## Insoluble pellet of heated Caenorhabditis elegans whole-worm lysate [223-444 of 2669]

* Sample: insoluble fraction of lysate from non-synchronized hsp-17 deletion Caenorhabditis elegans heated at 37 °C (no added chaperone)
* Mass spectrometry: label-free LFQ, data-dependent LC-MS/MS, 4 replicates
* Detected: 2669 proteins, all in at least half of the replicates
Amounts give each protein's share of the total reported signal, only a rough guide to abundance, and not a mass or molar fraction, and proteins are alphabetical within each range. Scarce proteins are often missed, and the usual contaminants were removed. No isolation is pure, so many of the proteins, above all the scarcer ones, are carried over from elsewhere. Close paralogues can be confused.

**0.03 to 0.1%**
* 4D656 Endoplasmic reticulum transmembrane protein [G5EBI0]
* aass-1 Lysine ketoglutarate reductase [O44503]
* abce-1 ABC transporter, class E [Q9U2K8]
* acdh-1 Acyl CoA DeHydrogenase [H2KZG6]
* acdh-11 Acyl-CoA dehydrogenase family member 11 [Q9XWZ2]
* acdh-7 Acyl CoA DeHydrogenase [Q22781]
* acs-11 Fatty Acid CoA Synthetase family [Q20264]
* acs-19 Acetyl-coenzyme A synthetase [Q18496]
* acs-2 Fatty Acid CoA Synthetase family [O18693]
* acs-4 Fatty Acid CoA Synthetase family [Q20121]
* ads-1 Alkyldihydroxyacetonephosphate synthase [O45218]
* akt-1 Serine/threonine-protein kinase akt-1 [Q17941]
* alh-3 10-formyltetrahydrofolate dehydrogenase [G5ECV9]
* alh-4 Aldehyde dehydrogenase [Q86S57]
* alh-7 Aldedh domain-containing protein [O02266]
* apb-1 AP complex subunit beta [Q9N4F3]
* arp-1 Actin-Related Proteins [Q9NA98]
* art-1 Probable very-long-chain enoyl-CoA reductase art-1 [Q9N5Y2]
* arx-1 Actin-related protein 3 [Q9N4I0]
* arx-2 Actin-related protein 2 [P53489]
* asg-2 Probable ATP synthase subunit g 2, mitochondrial [Q18803]
* asns-2 Asparagine synthetase [glutamine-hydrolyzing] [Q21463]
* asp-1 Aspartic protease 1 [G5EEI4]
* asp-4 Aspartic protease 4 [Q21966]
* atp-5 ATP synthase subunit d, mitochondrial [Q17763]
* B0250.5 Probable 3-hydroxyisobutyrate dehydrogenase, mitochondrial [Q9XTI0]
* B0334.3 2-hydroxyacyl-CoA lyase [Q17475]
* B0395.3 Carn_acyltransf domain-containing protein [Q17499]
* B0491.5 Complex I-B14.7 [Q17512]
* bckd-1A 2-oxoisovalerate dehydrogenase subunit alpha, mitochondrial [O45924]
* ben-1 Tubulin beta chain [Q18817]
* C05C10.3 Probable succinyl-CoA:3-ketoacid coenzyme A transferase, mitochondrial [Q09450]
* C08E8.4 DUF1768 domain-containing protein [G5EFJ3]
* C11D2.7 PUA domain-containing protein [Q8MXH7]
* C28H8.3 Uncharacterized helicase C28H8.3 [Q09475]
* C31C9.2 D-3-phosphoglycerate dehydrogenase [O17626]
* C36A4.4 Probable UDP-N-acetylglucosamine pyrophosphorylase [Q18493]
* cas-1 Adenylyl cyclase-associated protein [H2L023]
* cct-4 T-complex protein 1 subunit delta [P47208]
* cct-6 T-complex protein 1 subunit zeta [P46550]
* cdc-48.2 Transitional endoplasmic reticulum ATPase homolog 2 [P54812]
* CELE_F20D6.11 Rieske domain-containing protein [Q19655]
* CELE_F21D5.1 Phosphoacetylglucosamine mutase [Q19680]
* CELE_F21D5.6 RNase_H2-Ydr279 domain-containing protein [Q19684]
* CELE_F23C8.5 Electron transfer flavoprotein subunit beta [Q9TXI4]
* CELE_F32D8.12 FAD-binding PCMH-type domain-containing protein [Q8I4K2]
* CELE_F36A2.7 Cytochrome c oxidase subunit 4 [P90860]
* CELE_F44E7.4 Insulin-degrading enzyme [Q8MXK1]
* CELE_F53F1.2 Aldo_ket_red domain-containing protein [P91997]
* CELE_Y39G8B.1 Aldo_ket_red domain-containing protein [Q9NAI5]
* CELE_Y43F4B.5 Phosphoglucomutase-2 [O45934]
* CELE_Y47G6A.22 DeHydrogenases, Short chain [Q8MXS8]
* CELE_Y57A10A.26 GST N-terminal domain-containing protein [Q9NA74]
* cey-4 CSP domain-containing protein [G5EDV3]
* cgh-1 ATP-dependent RNA helicase cgh-1 [Q95YF3]
* chdp-1 Calponin homology domain-containing protein [P91027]
* cif-1 COP9/Signalosome and eIF3 complex-shared subunit 1 [Q94261]
* clp-1 Calpain clp-1 [P34308]
* copb-1 Coatomer subunit beta [Q9TYL9]
* copb-2 Probable coatomer subunit beta' [Q20168]
* copd-1 Probable coatomer subunit delta [Q09236]
* copg-1 Probable coatomer subunit gamma [Q22498]
* cox-4 Cytochrome OXidase assembly protein [Q9U329]
* cpl-1 Cathepsin L-like [O45734]
* cpt-2 Calponin-homology (CH) domain-containing protein [G5ECS9]
* ctc-2 Cytochrome c oxidase subunit 2 [P24894]
* daf-22 Non-specific lipid-transfer protein-like 2 [G5EDP2]
* decr-1.1 Uncharacterized oxidoreductase F53C11.3 [Q93761]
* dhs-12 DeHydrogenases, Short chain [G5EG13]
* dhs-25 DeHydrogenases, Short chain [Q19246]
* dhs-3 Protein dhs-3 [A5JYX5]
* dhs-9 DeHydrogenases, Short chain [Q9N538]
* dlat-1 Dihydrolipoyllysine-residue acetyltransferase component of pyruvate dehydrogenase complex, mitochondrial [Q19749]
* dpyd-1 Dihydropyrimidine dehydrogenase [NADP(+)] [Q18164]
* dyn-1 Dynamin GTPase [Q9U9I9]
* ears-1 Glutamyl-tRNA synthetase [Q23315]
* ech-5 Enoyl-CoA Hydratase [O45106]
* eif-2alpha Eukaryotic translation initiation factor 2 subunit 1 [Q9BKU3]
* eif-2gamma Protein-synthesizing GTPase [Q95XR0]
* eif-3.B Eukaryotic translation initiation factor 3 subunit B [Q9XWI6]
* eif-3.C Eukaryotic translation initiation factor 3 subunit C [O02328]
* eif-3.H Eukaryotic translation initiation factor 3 subunit H [O01974]
* eif-3.I Eukaryotic translation initiation factor 3 subunit I [Q965S8]
* eif-3.l Eukaryotic translation initiation factor 3 subunit L [A0A1N7SYP6]
* enol-1 Enolase [Q27527]
* exc-15 Aldo_ket_red domain-containing protein [Q22352]
* F09E5.3 Putative deoxyribose-phosphate aldolase [Q19264]
* F54D5.7 Probable glutaryl-CoA dehydrogenase, mitochondrial [Q20772]
* fib-1 rRNA 2'-O-methyltransferase fibrillarin [Q22053]
* gars-1 Glycine--tRNA ligase [Q10039]
* gcn-1 TOG domain-containing protein [B3CJ34]
* gcst-1 Aminomethyltransferase [Q22968]
* goa-1 Guanine nucleotide-binding protein G(o) subunit alpha [P51875]
* gpb-1 Guanine nucleotide-binding protein subunit beta-1 [P17343]
* gpd-1 Glyceraldehyde-3-phosphate dehydrogenase 1 [P04970]
* gpi-1 Glucose-6-phosphate isomerase [Q9U1Q2]
* gss-1 Glutathione synthetase [Q21549]
* hadb-1 Probable 3-ketoacyl-CoA thiolase [P34255]
* haf-9 ABC transmembrane type-1 domain-containing protein [O44897]
* hel-1 Spliceosome RNA helicase DDX39B homolog [Q18212]
* hmg-1.1 HMG box domain-containing protein [G5EFV4]
* hpd-1 4-hydroxyphenylpyruvate dioxygenase [Q22633]
* hsp-16.2 Heat shock protein hsp-16.2 [P06582]
* hsp-17 SHSP domain-containing protein [Q20660]
* hsp-4 Endoplasmic reticulum chaperone BiP homolog [P20163]
* iars-1 Isoleucine--tRNA ligase, cytoplasmic [Q21926]
* idh-2 Isocitrate dehydrogenase [O17643]
* iff-2 Eukaryotic translation initiation factor 5A-2 [Q20751]
* ima-3 Importin subunit alpha-3 [Q19969]
* ipgm-1 2,3-bisphosphoglycerate-independent phosphoglycerate mutase [G5EFZ1]
* isp-1 Cytochrome b-c1 complex subunit Rieske, mitochondrial [O44512]
* ivd-1 Butyryl-CoA dehydrogenase [G5EEH6]
* kars-1 Lysine--tRNA ligase [Q22099]
* kdp-1 KASH (Klarsicht/ANC-1/Syne Homology) Domain Protein [Q95PZ1]
* lars-1 Leucine--tRNA ligase [Q09996]
* lec-3 32 kDa beta-galactoside-binding lectin lec-3 [Q09581]
* let-767 Very-long-chain 3-oxooacyl-coA reductase let-767 [Q09517]
* let-92 Serine/threonine-protein phosphatase 2A catalytic subunit [G5EGK8]
* lin-40 DIOX_N domain-containing protein [Q86S28]
* lmp-1 LAMP family protein lmp-1 [Q11117]
* lys-4 LYSozyme [Q20964]
* maph-1.1 Microtubule-associated protein homolog maph-1.1 [P91859]
* mars-1 Methionine--tRNA ligase, cytoplasmic [Q20970]
* math-33 Ubiquitin carboxyl-terminal hydrolase 7 [G3MU81]
* mccc-1 MethylCrotonoyl-Coenzyme A Carboxylase (Alpha) [O45430]
* mec-12 Tubulin alpha-3 chain [P91910]
* mec-7 Tubulin beta-1 chain [P12456]
* men-1 Malic enzyme [Q9U296]
* mlc-2 Myosin regulatory light chain 2 [P19626]
* nars-1 Asparagine--tRNA ligase, cytoplasmic [Q19722]
* nkb-1 Sodium/potassium-transporting ATPase subunit beta-1 [Q93235]
* nkb-3 Probable sodium/potassium-transporting ATPase subunit beta-3 [Q9XUY5]
* nmt-1 Probable glycylpeptide N-tetradecanoyltransferase [P46548]
* nmy-1 Non-muscle MYosin [A0A5E4LXR0]
* nol-56 Nucleolar protein 56 [Q21276]
* nsf-1 Vesicle-fusing ATPase [Q94392]
* nuo-4 NADH dehydrogenase [ubiquinone] 1 alpha subcomplex subunit 10, mitochondrial [Q21233]
* nuo-5 NADH-ubiquinone oxidoreductase 75 kDa subunit, mitochondrial [Q9N4Y8]
* ostb-1 Dolichyl-diphosphooligosaccharide--protein glycosyltransferase 48 kDa subunit [P45971]
* paic-1 Probable multifunctional protein ADE2 [Q10457]
* pars-1 Prolyl-tRNA synthetase [Q22620]
* pas-3 Proteasome subunit alpha type-4 [Q9N599]
* pas-4 Proteasome subunit alpha type-7 [Q95005]
* pas-5 Proteasome subunit alpha type-5 [Q95008]
* pas-6 Proteasome subunit alpha type-1 [O44156]
* pas-7 Proteasome subunit alpha type-3 [Q09583]
* pbs-2 Proteasome subunit beta [O62102]
* pbs-5 Proteasome subunit pbs-5 [Q9XUV0]
* pdhb-1 Pyruvate dehydrogenase E1 component subunit beta, mitochondrial [O44451]
* pdi-3 Protein disulfide-isomerase [G5ED07]
* pfn-1 Profilin-1 [Q9XW16]
* phb-1 Mitochondrial prohibitin complex protein 1 [Q9BKU4]
* phb-2 Mitochondrial prohibitin complex protein 2 [P50093]
* plp-1 Transcriptional activator plp-1 [Q94230]
* pnp-1 Purine nucleoside phosphorylase [O61217]
* qars-1 Probable glutamine--tRNA ligase [O62431]
* R53.4 Putative ATP synthase subunit f, mitochondrial [Q22021]
* rab-1 Rab-1 [Q9UAQ6]
* rab-11.1 Ras-related protein rab-11.1 [O01803]
* rars-1 Probable arginine--tRNA ligase, cytoplasmic [Q19825]
* rho-1 Ras-like GTP-binding protein rhoA [Q22038]
* ribo-1 Dolichyl-diphosphooligosaccharide--protein glycosyltransferase subunit 1 [Q9GZH4]
* rop-1 RNA-binding protein RO60 [Q27274]
* rpl-10a Large ribosomal subunit protein uL1 [Q9N4I4]
* rpl-15 Large ribosomal subunit protein eL15 [P91374]
* rpl-22 Large ribosomal subunit protein eL22 [P52819]
* rpl-23A.1 Large ribosomal subunit protein uL23A [P48162]
* rpl-23A.2 Large ribosomal subunit protein uL23B [Q20647]
* rpl-24 Large ribosomal subunit protein eL24 [O01868]
* rpl-27 Large ribosomal subunit protein eL27 [P91914]
* rpl-31 Large ribosomal subunit protein eL31 [Q9U332]
* rpl-36A Large ribosomal subunit protein eL42 [P48166]
* rpl-37A Large ribosomal subunit protein eL43 [Q9U2A8]
* rplp-2.1 Large ribosomal subunit protein P2 [O01504]
* rpn-10 26S proteasome non-ATPase regulatory subunit 4 [O61742]
* rpn-5 PCI domain-containing protein [Q19324]
* rpn-6.1 Probable 26S proteasome regulatory subunit rpn-6.1 [Q20938]
* rpn-7 26S proteasome non-ATPase regulatory subunit 6 [Q20585]
* rpn-9 26S proteasome non-ATPase regulatory subunit 13 [Q22253]
* rps-17 Small ribosomal subunit protein eS17 [O01692]
* rps-24 40S ribosomal protein S24 [Q1XFY9]
* rps-25 Small ribosomal subunit protein eS25 [P52821]
* rps-27A Ubiquitin-like protein 1-ribosomal protein eS31 fusion protein [P37165]
* rpt-1 26S proteasome regulatory subunit 7 [Q18787]
* rpt-2 Probable 26S proteasome regulatory subunit 4 [O16368]
* rpt-3 Probable 26S proteasome regulatory subunit 6B [P46502]
* rpt-4 Probable 26S proteasome regulatory subunit 10B [O17071]
* rpt-6 26S proteasome regulatory subunit 8 [Q9XTT9]
* ruvb-1 RuvB-like 1 [O17607]
* sars-1 Probable serine--tRNA ligase, cytoplasmic [Q18678]
* sdhb-1 Succinate dehydrogenase [ubiquinone] iron-sulfur subunit, mitochondrial [Q09545]
* sec-23 Protein transport protein SEC23 [Q9U2Z1]
* sec-24.1 Yeast SEC homolog [Q19371]
* snrp-200 U5 small nuclear ribonucleoprotein 200 kDa helicase [Q9U2G0]
* spe-5 V-type proton ATPase subunit B 2 [Q9N5A0]
* srpa-72 Signal recognition particle subunit SRP72 [P91240]
* swsn-1 SANT domain-containing protein [G5EF87]
* T22D1.3 Inosine-5'-monophosphate dehydrogenase [Q9GZH3]
* T25B9.9 6-phosphogluconate dehydrogenase, decarboxylating [Q17761]
* tars-1 Threonine--tRNA ligase, cytoplasmic [P52709]
* tba-7 Tubulin alpha chain [O18154]
* tbb-1 Tubulin beta chain [O17921]
* tcc-1 Transmembrane and Coiled-Coil protein [Q9GRZ9]
* tct-1 Translationally-controlled tumor protein homolog [Q93573]
* tln-1 Talin [G5EGK1]
* ttx-7 Inositol monophosphatase ttx-7 [Q19420]
* ubq-2/ubq-1 Ubiquitin-ribosomal protein eL40 fusion protein [P49632]
* ucr-2.1 Ubiquinol-Cytochrome c oxidoReductase complex [G5EDD1]
* ucr-2.2 Ubiquinol-Cytochrome c oxidoReductase complex [Q22370]
* unc-108 Rab-2 [O01577]
* unc-116 Kinesin heavy chain [P34540]
* unc-22 Twitchin [Q23551]
* unc-44 AO66 ankyrin [Q17490]
* unc-70 Spectrin beta chain [G5EG85]
* upb-1 CN hydrolase domain-containing protein [Q19437]
* vig-1 HABP4_PAI-RBP1 domain-containing protein [H2KYR1]
* wars-1 Tryptophanyl-tRNA synthetase [G5EDY2]
* yars-1 Tyrosine--tRNA ligase [G5ED95]
* yop-1 Receptor expression-enhancing protein [Q9N4G8]
* ZC434.8 Probable arginine kinase ZC434.8 [Q27535]
* ZK550.6 Probable phytanoyl-CoA dioxygenase [O62515]
* ZK673.2 Probable adenylate kinase isoenzyme ZK673.2 [Q09629]